Bos taurus Myosin light polypeptide 6 (MYL6) [P60661]

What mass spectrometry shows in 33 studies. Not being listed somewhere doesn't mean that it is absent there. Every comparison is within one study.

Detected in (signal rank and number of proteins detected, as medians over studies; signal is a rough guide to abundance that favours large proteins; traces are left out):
- soft palate epithelial cells (Bos taurus with Foot-and-mouth disease virus)  #26 of 2400 (1 study)
- granulosa cells  #36 of 4100 (1 study)
- endometrial epithelial cells  #54 of 1700 (1 study)
- corpus luteum  #62 of 1700 (1 study)
- submandibular gland  #97 of 3100 (1 study)
- testis  #140 of 4400 (1 study)
- rumen wall  #59 of 560 (1 study)
- blastocyst  #140 of 2200 (2 studies, 110 to 170)
- milk somatic cells  #130 of 1500 (1 study)
- MDBK cells  #180 of 3100 (1 study)
- MDBK cells (Bos taurus with Caprine alphaherpesvirus 1)  #200 of 3100 (1 study)
- arcuate nucleus  #330 of 4300 (1 study)
- 4-6 cell embryo  #280 of 1600 (1 study)
- anterior pituitary  #420 of 3800 (1 study)
- 8-12 cell embryo  #310 of 1600 (1 study)
- embryo  #330 of 1700 (1 study)
- cumulus cells  #400 of 2100 (1 study)
- myoblasts  #660 of 4800 (1 study)
- oocytes  #260 of 700 (2 studies, 190 to 340)
- foodcrust  #150 of 230 (1 study)
- rumen epithelium  #550 of 3000 (1 study)
- kidney  #770 of 5200 (1 study)
- cerebral cortex  #400 of 1200 (1 study)
- liver  #350 of 720 (1 study)
- skeletal muscle  #480 of 940 (1 study)

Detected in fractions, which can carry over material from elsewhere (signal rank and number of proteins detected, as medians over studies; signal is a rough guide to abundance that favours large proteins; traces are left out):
- ovarian medulla, decellularized extracellular matrix  #17 of 2200 (1 study)
- ovarian cortex, decellularized extracellular matrix  #17 of 1900 (1 study)
- oviduct, decellularized extracellular matrix  #24 of 2500 (1 study)
- endometrium, decellularized extracellular matrix  #27 of 1900 (1 study)
- fetal bovine serum, small extracellular vesicles  #46 of 800 (1 study)
- uterine fluid, extracellular vesicles  #70 of 1600 (2 studies, 55 to 85)
- blood serum, filter-retained particles  #95 of 1100 (1 study)
- bone, guanidine HCl extract  #100 of 620 (1 study)
- rod outer segments, membranes  #220 of 2900 (1 study)
- heart, mitochondria  #330 of 3500 (1 study)

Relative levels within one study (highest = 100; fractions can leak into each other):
- ovarian medulla decellularized extracellular matrix 100, ovarian cortex decellularized extracellular matrix 72, oviduct decellularized extracellular matrix 59, endometrium decellularized extracellular matrix 33

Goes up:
- injury plus cytokines vs untreated [culture medium of knee articular cartilage explants from 1-2-week-old calves]: 2.3× (n=3)
- blastocyst vs 8-12 cell stage [pools of 4 in vivo-developed embryos from Holstein donor cows]: 2.5× (n=4)
- conventional differentiation medium vs undifferentiated myoblasts in myoblast medium [primary bovine myoblast lines derived from skeletal muscle and expanded in culture]: 2.2× (n=2)

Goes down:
- pregnancy month >7 vs month 1-2 [corpus luteum of German Fleckvieh dairy cows]: 2.9× (n=8)
- heat inactivation after EV depletion vs no heat inactivation [small extracellular vesicles isolated by ultracentrifugation from foetal bovine serum]: 5.3× (n=3)

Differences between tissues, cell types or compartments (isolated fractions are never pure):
- outer cortex region 1 vs outer cortex region 2 [soluble fraction of lens cortex fiber cells from bovine lenses]: 5.9× higher (n=4)